## Gallus gallus PPIL1 Peptidyl-prolyl cis-trans isomerase

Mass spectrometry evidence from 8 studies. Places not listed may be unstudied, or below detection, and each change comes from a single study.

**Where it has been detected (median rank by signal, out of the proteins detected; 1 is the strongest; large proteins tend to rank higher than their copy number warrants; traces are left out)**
- midbrain | #910 of 5800 (1 study)
- chondrogenic micromass culture | #1000 of 5900 (1 study)
- bursa of Fabricius (Gallus gallus with Reticuloendotheliosis virus) | #1200 of 5600 (1 study)
- DT40 cells | #1200 of 5100 (2 studies, 1000 to 1400)
- brain | #1600 of 6300 (1 study)
- liver | #3000 of 5300 (1 study)

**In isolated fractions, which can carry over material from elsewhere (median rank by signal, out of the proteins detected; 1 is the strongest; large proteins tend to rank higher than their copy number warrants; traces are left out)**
- DT40 cells, chromatin | #520 of 4200 (1 study)

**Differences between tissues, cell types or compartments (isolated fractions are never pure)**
- migrasomes (trypsin) vs cell body, in Gallus gallus embryo cells: 1.5× lower (n=2)